L-lactate dehydrogenase B chain (Ldhb) in Mus musculus (entries 1 to 281 of 562)

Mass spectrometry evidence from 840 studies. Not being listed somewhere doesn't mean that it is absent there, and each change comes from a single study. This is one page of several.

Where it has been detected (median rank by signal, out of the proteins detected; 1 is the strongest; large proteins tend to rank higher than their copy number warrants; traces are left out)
- late 2-cell embryo; rank 1 of 5200 (2 studies)
- late 1-cell embryo; rank 2 of 5200 (2 studies, 1 to 2)
- MII oocytes; rank 2 of 3800 (4 studies, 1 to 2)
- 1-cell embryo; rank 2 of 2000 (2 studies, 1 to 2)
- 4-cell embryo; rank 2 of 1700 (4 studies, 1 to 2)
- morula; rank 2 of 2400 (4 studies, 1 to 2)
- 8-cell embryo; rank 2 of 1900 (4 studies, 1 to 2)
- 2-cell embryo; rank 2 of 1800 (2 studies)
- metaphase II oocytes; rank 2 of 1600 (1 study)
- full-grown oocytes; rank 3 of 3200 (2 studies, 2 to 4)
- oocytes and preimplantation embryos; rank 3 of 2600 (1 study)
- blastocyst; rank 4 of 4200 (5 studies, 2 to 10)
- oocytes; rank 3 of 2000 (8 studies, middle half 2 to 8)
- mini-oocytes; rank 6 of 6000 (1 study)
- olfactory bulb; rank 18 of 3600 (3 studies, 17 to 91)
- microglia; rank 23 of 6000 (9 studies, middle half 11 to 40)
- germinal vesicle oocytes; rank 21 of 3800 (2 studies, 2 to 40)
- midbrain; rank 27 of 5100 (1 study)
- kidney (Mus musculus with Mouse kidney parvovirus); rank 18 of 2100 (1 study)
- peripheral nerve; rank 22 of 2900 (1 study)
- spinal cord; rank 27 of 3300 (6 studies, 20 to 59)
- kidney; rank 33 of 4600 (29 studies, middle half 26 to 51)
- dorsal root ganglion; rank 47 of 7900 (3 studies, 43 to 140)
- corpus callosum; rank 38 of 5100 (2 studies, 32 to 44)
- kidney cortex; rank 23 of 1700 (2 studies, 15 to 31)
- forebrain excitatory neurons; rank 38 of 4700 (1 study)
- abscess interface (Mus musculus with Staphylococcus aureus); rank 27 of 2200 (1 study)
- cortical GFP-negative cells; rank 38 of 3900 (2 studies, 34 to 41)
- astrocytes; rank 54 of 6800 (2 studies, 47 to 61)
- striatum; rank 45 of 4700 (11 studies, middle half 38 to 65)
- thalamus; rank 48 of 5200 (2 studies, 31 to 64)
- ventral tegmental area; rank 38 of 3200 (1 study)
- right atrium; rank 50 of 5500 (2 studies, 31 to 69)
- brainstem; rank 48 of 5000 (2 studies, 42 to 54)
- heart infarct border zone; rank 39 of 2900 (1 study)
- cerebellum; rank 44 of 3400 (13 studies, middle half 31 to 79)
- ovary; rank 64 of 6900 (2 studies, 16 to 110)
- left ventricle; rank 53 of 4600 (7 studies, 2 to 93)
- sciatic nerve; rank 58 of 5500 (6 studies, 34 to 120)
- soleus muscle; rank 40 of 2500 (8 studies, middle half 29 to 50)
- prefrontal cortex; rank 60 of 5600 (4 studies, 31 to 100)
- ventral mesencephalon; rank 31 of 1500 (1 study)
- cultured microglia; rank 68 of 7000 (1 study)
- right ventricle; rank 56 of 4800 (4 studies, 20 to 88)
- hypothalamus; rank 53 of 3900 (9 studies, middle half 31 to 66)
- left atrium; rank 62 of 5300 (2 studies, 36 to 89)
- caudate putamen; rank 35 of 1500 (1 study)
- cochlea; rank 33 of 1300 (1 study)
- brain; rank 62 of 4400 (48 studies, middle half 42 to 88)
- testis; rank 69 of 5100 (8 studies, middle half 52 to 120)
- cortical cultures; rank 65 of 4200 (1 study)
- nucleus accumbens; rank 42 of 1700 (4 studies, 38 to 83)
- kidney tubules; rank 78 of 6100 (2 studies, 50 to 110)
- heart left ventricle; rank 52 of 2500 (8 studies, middle half 42 to 79)
- heart; rank 59 of 3300 (40 studies, middle half 44 to 86)
- cortico-hippocampal neurons; rank 64 of 3800 (1 study)
- medial forebrain bundle; rank 41 of 1500 (1 study)
- cortical cultures (Mus musculus with Human alphaherpesvirus 1); rank 74 of 4100 (1 study)
- cerebral cortex; rank 82 of 4400 (16 studies, middle half 46 to 150)
- hippocampus; rank 79 of 4000 (50 studies, middle half 62 to 130)
- motor cortex; rank 57 of 2100 (1 study)
- primary neurons; rank 92 of 5000 (2 studies, 69 to 110)
- cortex; rank 65 of 2500 (5 studies, 28 to 240)
- neural retina; rank 100 of 6200 (2 studies, 70 to 140)
- cardiomyocytes; rank 52 of 1600 (4 studies, 47 to 100)
- cortical astrocytes; rank 84 of 3900 (2 studies, 82 to 86)
- cancer-associated fibroblasts; rank 110 of 5500 (1 study)
- muscle-tendon junction; rank 84 of 3400 (1 study)
- medial prefrontal cortex; rank 71 of 2400 (1 study)
- kidney abscess (Mus musculus with Staphylococcus aureus); rank 67 of 2100 (1 study)
- pluripotent stem cells; rank 120 of 7000 (1 study)
- cortical thymic epithelial cells; rank 81 of 2900 (1 study)
- dentate gyrus granule cell layer; rank 96 of 3700 (1 study)
- circle of Willis; rank 100 of 4000 (1 study)
- brain endothelial cells; rank 100 of 4300 (5 studies, 19 to 1100)
- diaphragm; rank 120 of 6100 (1 study)
- forebrain; rank 110 of 4700 (2 studies, 48 to 170)
- hippocampal neurons; rank 140 of 7300 (2 studies, 79 to 200)
- cardiac outflow tract; rank 130 of 6200 (1 study)
- suprachiasmatic nucleus; rank 64 of 1500 (1 study)
- brain interstitial fluid; rank 38 of 510 (1 study)
- dentate gyrus; rank 100 of 3800 (2 studies, 94 to 120)
- frontal cortex; rank 110 of 4200 (3 studies, 82 to 130)
- mixed forebrain culture; rank 100 of 3300 (1 study)
- stomach; rank 160 of 7700 (3 studies, 140 to 460)
- brown adipose tissue; rank 110 of 3800 (12 studies, middle half 96 to 120)
- hippocampal slice culture; rank 76 of 1800 (1 study)
- adipose tissue; rank 150 of 6500 (1 study)
- gonadal adipose tissue; rank 150 of 6400 (1 study)
- embryonic heart ventricle; rank 41 of 500 (1 study)
- gastruloids; rank 140 of 5000 (1 study)
- hippocampal CA pyramidal cell layer; rank 120 of 3800 (1 study)
- thymus; rank 220 of 7800 (3 studies, 56 to 230)
- nucleus pulposus; rank 170 of 4300 (1 study)
- neocortex; rank 180 of 5100 (1 study)
- embryonic cerebral cortex; rank 210 of 6200 (2 studies, 120 to 290)
- neural stem cells; rank 160 of 3600 (4 studies, 100 to 270)
- retina; rank 150 of 3000 (16 studies, middle half 110 to 210)
- CGR8 cells; rank 210 of 6000 (1 study)
- Purkinje cells; rank 140 of 2600 (1 study)
- inhibitory forebrain neurons; rank 170 of 3800 (1 study)
- bronchoalveolar lavage fluid; rank 90 of 1100 (3 studies, 55 to 410)
- glomerulus; rank 180 of 4200 (5 studies, 41 to 1500)
- type II pneumocytes; rank 110 of 1600 (1 study)
- gastrocnemius muscle; rank 140 of 2300 (8 studies, middle half 130 to 190)
- embryo head; rank 270 of 7400 (1 study)
- thoracic aorta; rank 220 of 4400 (2 studies, 140 to 300)
- lung fibroblasts; rank 280 of 7100 (1 study)
- cortical projection neurons; rank 130 of 1400 (1 study)
- spinal cord neural stem cells; rank 250 of 5400 (1 study)
- submandibular gland; rank 220 of 3900 (1 study)
- embryo; rank 260 of 5400 (2 studies, 1 to 510)
- liver sinusoidal endothelial cells; rank 290 of 6500 (1 study)
- alveolar type 2 cells; rank 230 of 3700 (1 study)
- cone photoreceptors; rank 120 of 1100 (1 study)
- skeletal muscle; rank 200 of 2800 (17 studies, middle half 140 to 340)
- quadriceps muscle; rank 210 of 3100 (3 studies, 110 to 420)
- cerebrospinal fluid; rank 120 of 900 (8 studies, middle half 94 to 140)
- Pfa1 cells; rank 260 of 4100 (1 study)
- muscle; rank 240 of 3500 (3 studies, 160 to 310)
- spinal cord stem cell cultures; rank 280 of 4900 (1 study)
- lung; rank 290 of 5000 (22 studies, middle half 230 to 510)
- cortical neurons; rank 280 of 4900 (9 studies, middle half 200 to 440)
- rod photoreceptors; rank 130 of 1100 (1 study)
- kidney glomerulus; rank 390 of 8800 (1 study)
- urine; rank 100 of 610 (5 studies, 67 to 240)
- flexor digitorum brevis muscle; rank 180 of 1700 (1 study)
- podocytes; rank 330 of 5500 (2 studies, 280 to 380)
- large intestine; rank 380 of 7300 (1 study)
- aortic root; rank 220 of 2400 (1 study)
- cerebral microvessels; rank 230 of 2300 (1 study)
- cultured hippocampal neurons; rank 330 of 4400 (1 study)
- triceps brachii muscle; rank 220 of 2000 (1 study)
- glomeruli; rank 520 of 9700 (1 study)
- urinary catheter (Mus musculus with Enterococcus faecalis); rank 62 of 140 (1 study)
- gastric epithelial cells; rank 360 of 4400 (1 study)
- sperm; rank 350 of 4200 (3 studies, 220 to 460)
- skeletal muscle fibers; rank 210 of 1500 (3 studies, 53 to 230)
- cortical neurons (Mus musculus with West Nile virus); rank 390 of 4800 (1 study)
- epididymal white adipose tissue; rank 400 of 4800 (5 studies, 180 to 820)
- aorta; rank 300 of 2800 (6 studies, 160 to 420)
- subcutaneous white adipose tissue; rank 450 of 6100 (3 studies, 200 to 520)
- naive CD4+ T cells; rank 350 of 3100 (3 studies, 310 to 520)
- mesangial cells; rank 370 of 3500 (1 study)
- ascites; rank 240 of 1500 (2 studies, 230 to 250)
- aortic arch; rank 260 of 1700 (3 studies, 240 to 570)
- tibialis anterior muscle; rank 280 of 1900 (4 studies, 200 to 380)
- blood plasma (Mus musculus with Candida albicans); rank 140 of 450 (1 study)
- embryonic stem cells; rank 470 of 4900 (26 studies, middle half 260 to 820)
- ear dermis; rank 300 of 2000 (1 study)
- renal proximal tubule cells; rank 310 of 2000 (1 study)
- spinal cord macrophages; rank 640 of 8400 (1 study)
- calvaria; rank 480 of 4600 (1 study)
- somites; rank 620 of 7500 (1 study)
- blood progenitor cells; rank 650 of 8300 (1 study)
- small mesenteric artery; rank 240 of 1100 (1 study)
- sublingual gland; rank 450 of 3900 (1 study)
- B16 cells; rank 540 of 5600 (1 study)
- anterior presomitic mesoderm; rank 640 of 7500 (1 study)
- neural progenitor cells; rank 360 of 2400 (3 studies, 260 to 460)
- tail tendon; rank 360 of 2300 (1 study)
- subcutaneous adipose tissue; rank 600 of 6200 (2 studies, 440 to 750)
- NIH-3T3 cells; rank 490 of 4300 (9 studies, middle half 410 to 970)
- posterior presomitic mesoderm; rank 670 of 7400 (1 study)
- jejunum; rank 580 of 5400 (3 studies, 550 to 1700)
- back skin dermis; rank 340 of 1900 (1 study)
- granulosa cells; rank 450 of 3200 (1 study)
- muscle stem cells; rank 630 of 5900 (2 studies, 280 to 970)
- rectus femoris muscle; rank 440 of 2700 (1 study)
- glomerular endothelial cells; rank 530 of 4000 (1 study)
- visceral adipose tissue; rank 700 of 6300 (2 studies, 550 to 860)
- liver endothelial cells; rank 570 of 4100 (1 study)
- neuroblastoma tumor; rank 820 of 8200 (2 studies, 480 to 1200)
- pelvis; rank 720 of 6100 (1 study)
- bone marrow inflammatory monocytes; rank 750 of 6700 (1 study)
- calvarial osteoblasts; rank 640 of 4800 (1 study)
- hippocampal graft (Homo sapiens with Mus musculus); rank 840 of 7600 (1 study)
- prostate; rank 530 of 3100 (2 studies, 440 to 630)
- lung tumor; rank 700 of 5000 (2 studies, 280 to 1100)
- bone marrow; rank 680 of 4400 (4 studies, 310 to 1200)
- skin fibroblasts; rank 760 of 5400 (1 study)
- bone marrow neutrophils; rank 660 of 4000 (3 studies, 410 to 900)
- forearm bone; rank 840 of 6400 (1 study)
- blood serum; rank 270 of 680 (4 studies, 69 to 700)
- back skin; rank 630 of 3600 (1 study)
- paw skin; rank 880 of 6900 (2 studies, 550 to 1200)
- Th2 cells; rank 910 of 7200 (2 studies, 630 to 1200)
- mammary xenograft tumor (Homo sapiens with Mus musculus); rank 970 of 8100 (1 study)
- mammary tumor cells; rank 580 of 2800 (2 studies, 410 to 750)
- gonadal white adipose tissue; rank 360 of 1000 (1 study)
- lung neutrophils; rank 700 of 4000 (2 studies, 590 to 820)
- small intestine; rank 810 of 5200 (3 studies, 480 to 1500)
- peritoneal macrophages; rank 930 of 6800 (1 study)
- preosteoclasts; rank 870 of 5600 (1 study)
- tendon; rank 650 of 3000 (2 studies, 130 to 1200)
- carotid artery; rank 210 of 300 (1 study)
- superior mesenteric artery; rank 590 of 2400 (1 study)
- head; rank 920 of 5800 (1 study)
- ileum; rank 480 of 1600 (3 studies, 440 to 2200)
- colon; rank 720 of 3400 (11 studies, middle half 650 to 860)
- osteoclasts; rank 730 of 3400 (1 study)
- tenocytes; rank 1000 of 6200 (1 study)
- fetal liver HSPCs; rank 800 of 3800 (1 study)
- spermatogonia; rank 1000 of 5900 (2 studies, 570 to 1500)
- retinal progenitor cells; rank 910 of 4700 (1 study)
- dendritic cells; rank 310 of 560 (1 study)
- cecum; rank 880 of 4200 (1 study)
- ileum (Mus musculus with Schistosoma mansoni); rank 440 of 1100 (1 study)
- 3T3-L1 adipocytes; rank 740 of 3000 (1 study)
- intestine; rank 930 of 4500 (3 studies, 840 to 1000)
- femur; rank 850 of 3700 (2 studies, 630 to 1100)
- pancreatic epithelial cells; rank 1000 of 5400 (1 study)
- splenic CD4+ T cells; rank 580 of 1700 (1 study)
- cornea; rank 480 of 1100 (1 study)
- blood plasma; rank 430 of 900 (8 studies, middle half 300 to 490)
- seminal vesicle; rank 340 of 560 (1 study)
- CD4+ T cells; rank 1100 of 6100 (9 studies, middle half 470 to 1700)
- saliva; rank 760 of 2700 (1 study)
- pancreas; rank 1200 of 7000 (3 studies, 1100 to 2000)
- reprogrammed hepatocytes; rank 940 of 3800 (1 study)
- T cells; rank 1200 of 5100 (4 studies, 800 to 2300)
- hematopoietic stem cells; rank 650 of 1500 (3 studies, 410 to 1800)
- skin; rank 850 of 2600 (4 studies, 500 to 1300)
- middle cerebral artery; rank 550 of 1100 (1 study)
- forepaw; rank 1000 of 3500 (1 study)
- heart endothelial cells; rank 500 of 820 (1 study)
- activated splenocytes; rank 1300 of 5000 (1 study)
- round spermatids; rank 1400 of 6100 (2 studies, 570 to 2300)
- CD8+ T cells; rank 1500 of 6900 (8 studies, middle half 1100 to 2200)
- lineage-negative bone marrow cells; rank 1200 of 4000 (1 study)
- lymph node T cells; rank 1600 of 7000 (1 study)
- kidney medullary cells; rank 1200 of 4200 (1 study)
- naive CD8+ T cells; rank 1300 of 4700 (2 studies, 1200 to 1400)
- mIMCD-3 cells; rank 1400 of 5100 (2 studies, 1300 to 1400)
- skeletal muscle endothelial cells; rank 550 of 810 (1 study)
- bone marrow monocytes; rank 1300 of 4100 (1 study)
- colon (Mus musculus with Citrobacter rodentium); rank 1300 of 4700 (1 study)
- Hoxb8-FL cells; rank 1000 of 2600 (1 study)
- B16-F10 cells; rank 1800 of 7400 (1 study)
- synovial fluid; rank 930 of 2000 (1 study)
- Th17 cells; rank 1400 of 4600 (2 studies, 1300 to 1600)
- C2C12 cells; rank 1700 of 6100 (2 studies, 1200 to 2200)
- primary myoblasts; rank 1600 of 5000 (2 studies, 770 to 2400)
- embryonic fibroblasts; rank 1700 of 5500 (21 studies, middle half 1300 to 2800)
- bone marrow-derived dendritic cells; rank 1100 of 2600 (1 study)
- B cells; rank 1300 of 3400 (1 study)
- proximal colon; rank 1700 of 5900 (1 study)
- bone marrow-derived dendritic cells (Mus musculus with Murine coronavirus); rank 1100 of 2600 (1 study)
- spleen; rank 1800 of 6000 (10 studies, middle half 1100 to 2000)
- blood myeloid cells; rank 1800 of 6000 (1 study)
- peritoneal exudate cells; rank 1700 of 4700 (1 study)
- spleen T cells; rank 1400 of 3300 (1 study)
- C2C12 myotubes; rank 1600 of 3800 (3 studies, 1300 to 2900)
- reticulocytes; rank 1100 of 1900 (1 study)
- lymph node fibroblastic reticular cells; rank 1400 of 2800 (1 study)
- distal colon; rank 2100 of 6000 (1 study)
- dorsal root ganglion macrophages; rank 1200 of 1900 (1 study)
- spermatocytes; rank 2300 of 7000 (1 study)
- preMegE bone marrow progenitors; rank 1900 of 4200 (1 study)
- blood basophils; rank 1800 of 3700 (1 study)
- T-cell blasts; rank 1900 of 4100 (1 study)
- MH22a cells; rank 2400 of 6300 (1 study)
- induced regulatory T cells; rank 1900 of 3800 (1 study)
- pericytes; rank 2200 of 5000 (1 study)
- Pfa1 embryonic fibroblasts; rank 1600 of 2800 (1 study)
- pulmonary artery smooth muscle cells; rank 1500 of 2200 (1 study)
- fibroblasts; rank 2900 of 7900 (1 study)
- immortalized macrophages; rank 2300 of 4900 (1 study)
- liver; rank 2400 of 5300 (58 studies, middle half 1400 to 3000)
- gonadal white adipocytes; rank 2900 of 7600 (1 study)
- liver-recruited macrophages; rank 2200 of 4600 (1 study)
- splenic red pulp macrophages; rank 2600 of 6400 (1 study)
- pancreatic islets; rank 3000 of 7200 (4 studies, 2400 to 3400)
- NCU10K cells; rank 2200 of 3600 (1 study)
- bone marrow-derived macrophages; rank 2900 of 6200 (7 studies, 580 to 4500)
- peritoneal mast cells; rank 2600 of 4700 (1 study)
- CLU177 cells; rank 2400 of 4100 (1 study)
- LLC cells; rank 2800 of 5500 (1 study)
- MIN6 cells; rank 3600 of 8300 (1 study)
- activated CD4+ T cells; rank 2800 of 4400 (1 study)
- iKras PDAC cells; rank 3100 of 5100 (1 study)